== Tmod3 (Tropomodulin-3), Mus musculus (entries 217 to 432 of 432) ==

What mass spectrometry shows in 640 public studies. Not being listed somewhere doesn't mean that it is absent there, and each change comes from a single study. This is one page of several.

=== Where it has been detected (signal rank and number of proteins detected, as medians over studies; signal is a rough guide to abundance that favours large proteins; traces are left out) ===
- embryo | rank 1600 of 5400 (2 studies, 1400 to 1900)
- pluripotent stem cells | rank 1900 of 7000 (1 study)
- heart | rank 1400 of 4100 (25 studies, middle half 1200 to 2000)
- peripheral nerve | rank 1200 of 2900 (1 study)
- Paneth cells (Mus musculus with Salmonella enterica) | rank 1500 of 4600 (1 study)
- saliva | rank 1200 of 2700 (1 study)
- Neuro-2a cells | rank 1900 of 6900 (3 studies, 1100 to 2000)
- neural stem cells | rank 1400 of 4000 (3 studies, 1200 to 2000)
- naive CD8+ T cells | rank 1600 of 4700 (2 studies, 830 to 2300)
- muscle satellite cells | rank 1200 of 2700 (1 study)
- lacrimal gland | rank 870 of 1500 (1 study)
- small intestine epithelium | rank 1500 of 4200 (2 studies, 670 to 2300)
- RAW264.7 cells (Mus musculus with Streptococcus suis) | rank 1200 of 2800 (1 study)
- RIL-175 cells | rank 1000 of 1900 (1 study)
- cortical astrocytes | rank 1900 of 6500 (1 study)
- muscle stem cells | rank 1800 of 5900 (2 studies, 1300 to 2300)
- skeletal muscle | rank 1400 of 3700 (6 studies, 1000 to 4700)
- spinal cord macrophages | rank 2200 of 8400 (1 study)
- LSK hematopoietic stem and progenitor cells | rank 960 of 1500 (1 study)
- superior mesenteric artery | rank 1200 of 2400 (1 study)
- neural progenitor cells | rank 1700 of 4600 (2 studies, 1400 to 2000)
- dorsal root ganglion macrophages | rank 1100 of 1900 (1 study)
- head | rank 1900 of 5800 (1 study)
- C2C12 myotubes | rank 1600 of 3800 (3 studies, 1100 to 2400)
- bone marrow inflammatory monocytes | rank 2100 of 6700 (1 study)
- B16 cells | rank 1900 of 5600 (1 study)
- full-grown oocytes | rank 1500 of 3200 (2 studies, 1100 to 1900)
- embryonic cerebral cortex | rank 2000 of 6200 (2 studies, 1500 to 2500)
- tail tendon | rank 1300 of 2300 (1 study)
- oocytes | rank 1300 of 2400 (2 studies, 580 to 2100)
- EpH4 cells | rank 1200 of 1800 (1 study)
- retinal progenitor cells | rank 1900 of 4700 (1 study)
- lens | rank 1500 of 3200 (1 study)
- dorsal root ganglion | rank 2500 of 7900 (3 studies, 1900 to 2700)
- microglia | rank 2200 of 6000 (9 studies, middle half 1600 to 2400)
- embryonic stem cells | rank 2000 of 5000 (24 studies, middle half 1600 to 2200)
- gastruloids | rank 2000 of 5000 (1 study)
- N9 microglia | rank 2300 of 6300 (1 study)
- round spermatids | rank 2300 of 6100 (2 studies, 2000 to 2600)
- left ventricle | rank 2000 of 4700 (4 studies, 1500 to 2100)
- lineage-negative bone marrow cells | rank 1900 of 4000 (1 study)
- cardiac outflow tract | rank 2400 of 6200 (1 study)
- spermatogonia | rank 2400 of 5900 (2 studies, 2300 to 2400)
- cortical cultures | rank 1600 of 2700 (2 studies, 740 to 2400)
- striatum | rank 2600 of 7200 (2 studies, 2000 to 3300)
- right ventricle | rank 2200 of 4900 (3 studies, 2000 to 3400)
- testis | rank 2500 of 6600 (6 studies, 1600 to 3800)
- cerebrospinal fluid | rank 1600 of 2800 (1 study)
- Y1 cells | rank 1800 of 3400 (1 study)
- neuroblastoma tumor | rank 2800 of 8200 (2 studies, 2700 to 3000)
- pancreatic islets | rank 2700 of 7200 (4 studies, 2300 to 3100)
- cancer-associated fibroblasts | rank 2500 of 5500 (1 study)
- sperm | rank 2200 of 4600 (2 studies, 1900 to 2600)
- cerebellum | rank 2700 of 6600 (5 studies, 2500 to 4900)
- spermatocytes | rank 2900 of 7000 (1 study)
- cardiomyocytes | rank 2600 of 5800 (2 studies, 2400 to 2800)
- right atrium | rank 2600 of 5500 (2 studies, 2100 to 3000)
- soleus muscle | rank 2400 of 4800 (5 studies, 1400 to 3000)
- NSC-34 cells | rank 2800 of 6300 (1 study)
- mini-oocytes | rank 2800 of 6000 (1 study)
- cortico-hippocampal neurons | rank 2400 of 4000 (1 study)
- cortical GFP-negative cells | rank 2400 of 3900 (2 studies, 1700 to 3100)
- quadriceps muscle | rank 2600 of 4700 (2 studies, 2500 to 2800)
- cortical cultures (Mus musculus with Human alphaherpesvirus 1) | rank 2500 of 4100 (1 study)
- cortical neurons | rank 3000 of 5500 (5 studies, 1700 to 4300)
- hippocampus | rank 3400 of 6800 (7 studies, 3000 to 4200)
- blood myeloid cells | rank 3200 of 6000 (1 study)
- retina | rank 2800 of 4800 (5 studies, 2500 to 3200)
- neural retina | rank 3300 of 6200 (2 studies, 3100 to 3400)
- cerebral cortex | rank 3500 of 6900 (6 studies, 3000 to 4600)
- prefrontal cortex | rank 3200 of 5500 (2 studies, 2800 to 3500)
- thoracic aorta | rank 3900 of 7900 (1 study)
- left atrium | rank 3200 of 5300 (2 studies, 3000 to 3400)
- mammary xenograft tumor (Homo sapiens with Mus musculus) | rank 4000 of 8100 (1 study)
- hypothalamus | rank 3600 of 6600 (2 studies, 3200 to 4100)
- spinal cord stem cell cultures | rank 3200 of 4900 (1 study)
- brain | rank 4200 of 6900 (13 studies, middle half 2900 to 4600)
- hippocampal neurons | rank 4300 of 7300 (2 studies, 3800 to 4900)
- cortex | rank 4300 of 6700 (1 study)
- MIN6 cells | rank 5400 of 8300 (1 study)
- thalamus | rank 5800 of 8800 (1 study)

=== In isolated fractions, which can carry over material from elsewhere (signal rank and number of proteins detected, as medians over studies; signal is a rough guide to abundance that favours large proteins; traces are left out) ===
- brain endothelial cells, extracellular vesicles | rank 100 of 4900 (1 study)
- prostate dorsolateral lobe, extracellular matrix | rank 66 of 1200 (1 study)
- lung, nuclear extract | rank 270 of 7400 (1 study)
- iKras PDAC cells, OOPS organic phase | rank 180 of 2600 (1 study)
- kidney, nuclear extract | rank 340 of 7200 (1 study)
- lung, insoluble fraction | rank 180 of 2000 (1 study)
- bone marrow, cytoplasm | rank 470 of 7300 (1 study)
- macrophages, ribosomes | rank 300 of 1400 (1 study)
- bone marrow neutrophils, neutrophil extracellular traps | rank 560 of 4600 (1 study)
- E0771 LM2 cells, plasma membrane | rank 490 of 3300 (1 study)
- GT1-7 cells, mitochondria | rank 510 of 3400 (1 study)
- liver, nuclear extract | rank 740 of 6500 (1 study)
- 9091 pancreatic cancer cells, culture medium | rank 480 of 2700 (1 study)
- lung, soluble fraction | rank 410 of 1900 (1 study)
- mesothelial cells, cytosol | rank 630 of 4200 (1 study)
- bone marrow-derived dendritic cells, phagosomes | rank 460 of 2300 (1 study)
- heart, mitochondria | rank 440 of 2000 (1 study)
- T-cell blasts, T-cell immunological synaptosomes | rank 610 of 3300 (1 study)
- embryonic stem cells, mitotic chromosomes | rank 600 of 3100 (1 study)
- bone marrow neutrophils, neutrophil extracellular traps (Mus musculus with SFTS virus) | rank 700 of 4200 (1 study)
- liver, mitochondria | rank 490 of 2000 (1 study)
- C2C12 cells, cytoplasm | rank 980 of 6900 (1 study)
- small intestinal epithelial cells, membranes | rank 990 of 6400 (1 study)
- iKras PDAC cells, RNA-bound proteins (OOPS interface) | rank 580 of 2200 (1 study)
- astrocytes, culture medium | rank 790 of 3400 (1 study)
- small intestinal epithelial cells, cytosol | rank 1000 of 4900 (1 study)
- cancer-associated fibroblasts, culture medium | rank 850 of 3400 (1 study)
- MH-S cells, extracellular vesicles | rank 960 of 4300 (1 study)
- T-cell blasts, exosomes | rank 900 of 3500 (1 study)
- hepatic stellate cells, cytosol | rank 860 of 3100 (1 study)
- pancreas, soluble fraction | rank 990 of 4000 (1 study)
- C2C12 cells, nucleus | rank 1200 of 5800 (1 study)
- brain microvessels, microvascular fragments | rank 1700 of 9100 (1 study)
- embryonic stem cells, nucleus | rank 1500 of 6700 (1 study)
- gonadal white adipocytes, culture medium | rank 1500 of 6900 (1 study)
- bone marrow, membranes | rank 1900 of 8500 (1 study)
- striatum, synaptosomes | rank 2300 of 7800 (1 study)

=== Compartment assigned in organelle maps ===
- actin cytoskeleton | kidney, liver
- actin-binding proteins | cortical neurons, primary neurons

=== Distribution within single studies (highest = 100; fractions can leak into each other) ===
- right atrium 100, left atrium 68, right ventricle 41, left ventricle 17
- mesangial cells 100, podocytes 88, glomerular endothelial cells 36
- cultured microglia 100, BV-2 cells 50, microglia 18
- kidney 100, liver 69, brain 41
- kidney 100, lung 71, small intestine 70, subcutaneous white adipose tissue 65, down to brain 8
- sciatic nerve 100, paw skin 84, dorsal root ganglion 34, dorsal spinal cord 9
- fractions of 4T1 cells: 2800 g pellet 100, large extracellular vesicles 92, blebbisomes 35, small extracellular vesicles 15, down to motile vesicles 13

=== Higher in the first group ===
- aorta segments of adult male Apoe-/- mice; angiotensin II infusion vs saline: 1.6× (n=48)
- aorta segments of adult male Ldlr-/- mice; angiotensin II infusion vs saline: 2.4× (n=48)
- biceps femoris muscle of young mice; voluntary wheel running vs sedentary, male mice at ZT16: 1.9× (n=3)
- blastocysts from C57BL/6J female x PWK/PhJ male mice, cultured in vitro from 8-cell embryos vs full-grown oocytes of C57BL/6J female mice; blastocyst vs full-grown oocyte: 2.7× (n=2)
- heart tissue of mice; heterozygous Chchd10 mutant knock-in vs wild type: 1.3× (n=4)
- neutrophils differentiated from mouse Hoxb8 cells for 4 days vs mouse Hoxb8 cell-derived progenitors, before differentiation; day 4 neutrophils vs day 0 progenitors, control cells: 2.6× (n=3)
- kidney of adult mice; unilateral ureteral obstruction vs sham operation: 2.4× (n=5)
- left ventricle of adult mice; high-fat diet, L-NAME and chronic hypoxia vs standard chow diet: 1.6× (n=5)
- livers of adult female mice after 24 h fasting; hepatocyte Tsc1 knockout with RagA GTP vs wild type: 1.4× (n=4)
- cytoplasmic fraction of livers from 3-month-old C57BL/6 mice; hepatocyte-specific Atg7 knockout vs control: 1.9×
- cultured primary mouse mast cells; IgE and IL-4 vs untreated: 1.6× (n=4)
- cultured primary mouse mast cells; IgE and IL-33 vs untreated: 1.5× (n=4)
- cultured primary mouse mast cells; IL-4 and IL-33 vs untreated: 1.7× (n=4)
- purified monocytic myeloid-derived suppressor cells differentiated ex vivo from bone marrow of C57BL/6 mice vs ex vivo differentiated bone marrow-derived myeloid cells of C57BL/6 mice cultured in B16F0-MCSF conditioned medium; monocytic MDSC vs TAM: 1.8× (n=3)
- oocytes isolated from mouse ovaries; postnatal day 10 vs day 5: 1.7× (n=6)
- retina of Gpatch11 wild-type and mutant mice, total lysate (input); homozygous Gpatch11 exon 4 deletion mutant vs wild type: 1.7× (n=4)
- right ventricle of mice; Pkp2 conditional knockout vs control: 1.7× (n=5)
- right ventricle of adult mice; high-fat diet, L-NAME and chronic hypoxia vs standard chow diet: 1.6× (n=4)
- right ventricle of adult mice; chronic hypoxia added to high-fat diet and L-NAME vs high-fat diet and L-NAME alone: 1.6× (n=5)
- sorted male germ cells from mouse testis; zygotene vs leptotene spermatocytes: 1.6× (n=3)
- spleen of C57BL/6J mice; 4 weeks vs 1 week of age: 1.6× (n=10)
- superior mesenteric artery of 14-week-old mice; smooth muscle-specific LRP1 knockout vs wild type: 1.6× (n=4)
- testis of six-week-old male C57 mice; NHWD870 (4 mg/kg, 3 weeks) vs untreated: 1.4× (n=3)

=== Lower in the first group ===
- secreted proteins in concentrated culture supernatant of mouse 9091 pancreatic cancer cells; trametinib plus nintedanib (3 days) vs untreated: 1.7× (n=3)
- secreted proteins in concentrated culture supernatant of mouse 9091 pancreatic cancer cells; trametinib plus nintedanib (7 days) vs untreated: 1.7× (n=3)
- primary B cells from mouse lymph nodes, activated in culture; LPS + IL-4 stimulation vs naive: 2× (n=3)
- primary B cells from mouse lymph nodes; activated vs naive: 2× (n=3)
- CD19+ B cells sorted from lymph nodes of adult C57BL/6 mice; LPS and IL-4 (24 h) vs naive: 2.1× (n=3)
- B cells purified from lymph nodes of adult C57BL/6 mice; anti-CD40 (40 h) vs naive: 1.6× (n=3)
- B cells purified from lymph nodes of adult C57BL/6 mice; anti-CD40 + IL-4 (40 h) vs naive: 2.5× (n=3)
- B cells purified from lymph nodes of adult C57BL/6 mice; anti-IgM (40 h) vs naive: 2.1× (n=3)
- B cells purified from lymph nodes of adult C57BL/6 mice; anti-IgM + anti-CD40 (40 h) vs naive: 2.1× (n=3); this study has 2 more such comparisons
- membrane fraction of bone marrow cells from INR leukemic mice co-cultured with bone marrow endothelial cells; Compound 27 Elovl1 inhibitor (7 days) vs vehicle: 5× (n=3)
- CD8+ T cells from wild-type mice; CD3/CD28 stimulation for 48 h vs not stimulated, Foxk1 knockout: 1.9× (n=4)
- mouse embryonic stem cell-derived gastruloids; 96 h vs 0 h: 1.5× (n=3)
- mouse embryonic stem cell-derived gastruloids; 120 h vs 0 h: 1.6× (n=3)
- whole lenses of postnatal day 1 C57BL/6J mice vs whole lenses of embryonic day 15.5 C57BL/6J mice; postnatal day 1 vs embryonic day 15.5, wild type: 1.5× (n=3)
- oocyte-like cells (mini-oocytes) induced in culture from mouse embryonic stem cells vs fully grown oocytes collected from ovaries of mice; 4F mini-oocytes (day 21) vs in vivo fully grown oocytes: 1.7× (n=3)
- naive CD4+ T cells purified from spleens of mice; 24 h activation with anti-CD3/CD28 vs resting, young mice: 1.6× (n=3)
- neocortex lysate of CD-1 mice; E15.5 vs E14: 1.9× (n=3)
- neocortex lysate of CD-1 mice; P0 vs E17: 2.5× (n=3)
- primary hepatocytes isolated from liver of adult male C57BL/6NTac mice and 2D-cultured vs liver of adult male C57BL/6NTac mice; 24 h 2D culture of primary hepatocytes vs whole liver: 2.3× (n=8)
- serum-free conditioned medium of mouse RAW264.7 macrophage cells; DMXAA (4 h) vs DMSO: 1.7× (n=3)
- subcutaneous white adipose tissue of adult male C57BL/6 mice; high-fat diet in low responders vs control diet: 1.7× (n=5)

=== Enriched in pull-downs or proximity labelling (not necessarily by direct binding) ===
- streptavidin pull-downs of biotinylated proteins from cortex of adult mice with astrocyte-specific AAV expression; astrocyte TurboID pull-down vs tdTomato control pull-down, both PBS-injected: quantified only in TurboID PBS (n=3)
- pull-downs with recombinant human FLNc domains from lysates of differentiated mouse C2 myotubes; FLNc d18-21 pull-down vs FLNc d1-3 pull-down: 5× (n=5)
- anti-GFP pull-downs from mouse CAD cells; GFP-Eps8 pull-down vs GFP alone, both untreated: quantified only in Eps8 untreated (n=5)
- anti-GFP pull-downs from mouse CAD cells; GFP-Eps8 pull-down vs GFP alone, both treated with 50 µM CK-666 for 1 h: quantified only in Eps8 CK-666 (n=5)
- GFP-trap pull-downs from mouse CAD cells; GFP-Eps8-deltaCAP pull-down vs GFP alone, both DMSO: quantified only in Eps8-dCAP DMSO (n=4)
- GFP-trap pull-downs from mouse CAD cells; GFP-Eps8-deltaBUN pull-down vs GFP alone, both DMSO: quantified only in Eps8-dBUN DMSO (n=5)
- PIP-bead pull-downs from mouse CD4+ T cells; PI(3,4,5)P3 beads vs control beads: 10× (n=2)
- anti-AP-2 alpha and control IgG immunoprecipitates from cerebellum of 8-week-old wild-type mice; AP-2 alpha immunoprecipitation vs control IgG immunoprecipitation: quantified only in AP-2 alpha IP (n=4)
- streptavidin pull-downs of biotinylated proteins from cultured mouse embryonic cortical neurons; Myc-BirA*-TRIM67 deltaRING pull-down vs Myc-BirA* alone: 3.5× (n=2)
- anti-FLAG pull-downs from nuclear lysates of mouse E14 embryonic stem cells grown in serum-LIF for 48 h; Zbtb2-FLAG pull-down vs untagged wild-type control pull-down: 2.4× (n=3)
- anti-HDAC6 pull-downs from mouse fibroblast cells; HDAC6 pull-down in wild-type vs HDAC6 knockout cells, both infected with influenza A virus: 41× (n=3)
- anti-HDAC6 pull-downs from mouse fibroblast cells; HDAC6 pull-down in wild-type vs HDAC6 knockout cells, both treated with MG132: 100× (n=3)
- anti-FLAG pull-downs from hearts of adult mice; FLAG-MTFP1 pull-down vs wild type control pull-down: quantified only in FLAG-MTFP1 (n=4)
- anti-FLAG pull-downs from conditionally immortalized mouse podocytes (hsMPs) expressing 3XFLAG-tagged protein; 3XFLAG-YAP pull-down vs 3XFLAG-Ruby pull-down: 9× (n=5)
- anti-FLAG pull-downs from conditionally immortalized mouse podocytes (hsMPs) expressing 3XFLAG-tagged protein; 3XFLAG-TAZ pull-down vs 3XFLAG-Ruby pull-down: 41× (n=5)

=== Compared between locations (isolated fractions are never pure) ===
- extracellular vesicles from mouse 4T1 breast cancer cells; MoVes vs large EVs: 7.8× lower (n=3)
- Mus musculus; isolated brain endothelial cells vs full brain tissue: 47× higher (n=4)
- Mus musculus; GFP-positive interneurons vs GFP-negative cells, both sham: 4.7× higher (n=6)
- Mus musculus; dorsal spinal cord vs dorsal root ganglia: 3.8× lower (n=6)
- Mus musculus; kidney vs brain: 2.4× higher (n=2)
- Mus musculus nuclear extract; kidney vs liver, ZT4: 2.2× higher (n=3)
- Mus musculus nuclear extract; kidney vs liver, ZT7: 1.9× higher (n=3)
- heart tissue of mice; left atrium vs left ventricle: 3.1× higher (n=3)
- Mus musculus; liver vs brain: 1.7× higher (n=2)
- Mus musculus nuclear extract; lung vs liver, ZT7: 3.4× higher (n=3)
- Mus musculus nuclear extract; lung vs liver, ZT10: 4.4× higher (n=3)
- Mus musculus; mesangial cells vs endothelial cells: 2.8× higher (n=5)
- mouse neural stem cells; nucleus vs cytosol: 1.9× lower (n=4)
- Mus musculus; podocytes vs endothelial cells: 2.4× higher (n=5)
- Mus musculus; preCFU-E vs preMegE, both wild type: 1.8× lower (n=3)
- heart tissue of mice; right atrium vs right ventricle: 2.4× higher (n=3)
- Mus musculus T-cell blasts; TIS vs parental cell lysate: 2.5× higher (n=3)
- Mus musculus T-cell blasts; exosomes vs parental cell lysate: 1.9× higher (n=3)
- Mus musculus; thymus vs spleen: 1.6× lower (n=3)

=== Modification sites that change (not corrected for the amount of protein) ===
- S25 phosphorylation (Q9JHJ0): mouse 3T3-L1 adipocytes differentiated in culture; chronic insulin vs untreated, both insulin-stimulated: 1.5× higher (n=4)
- S25 phosphorylation (Q9JHJ0): mouse 3T3-L1 adipocytes differentiated in culture; TNF vs untreated, both insulin-stimulated: 1.8× higher (n=4)
- S27 phosphorylation (Q9JHJ0): ULK1/ULK2 double knockout mouse embryonic fibroblasts; human ULK1 re-expression vs vector control, both starved in HBSS: 7× higher (n=5)
- S71 phosphorylation (Q9JHJ0): mouse 3T3-L1 adipocytes differentiated in culture; insulin (100 nM, 10 min) vs no insulin, in MPQ-treated cells: quantified only in MPQ insulin (n=4)
- S71 phosphorylation (Q9JHJ0): mouse 3T3-L1 adipocytes differentiated in culture; chronic insulin vs untreated, both insulin-stimulated: 15× lower (n=4)
- S71 phosphorylation (Q9JHJ0): mouse 3T3-L1 adipocytes differentiated in culture; dexamethasone vs untreated, both insulin-stimulated: 1.8× higher (n=4)
- S71 phosphorylation (Q9JHJ0): mouse 3T3-L1 adipocytes differentiated in culture; antimycin A vs untreated, both insulin-stimulated: 1.6× lower (n=4)
- S71 phosphorylation (Q9JHJ0): Erk1-knockout, Erk2-null mouse embryonic stem cells expressing analogue-sensitive Erk2 Q103A and inducible cRAF-ErT2; 4OHT induction of cRAF-ErT2 (2 h) vs non-induced, both with DMSO: 22× higher (n=3)
- S71 phosphorylation (Q9JHJ0): Erk1-knockout, Erk2-null mouse embryonic stem cells expressing analogue-sensitive Erk2 Q103A and inducible cRAF-ErT2; 1-NM-PP1 vs DMSO pretreatment, both with 4OHT induction: 7.6× lower (n=3)
- Y86 phosphotyrosine (Q9JHJ0): mouse NMuMG mammary epithelial cells stably expressing the indicated construct; Fgfr2 lacking exon 18 vs full-length Fgfr2: 1.8× higher (n=3)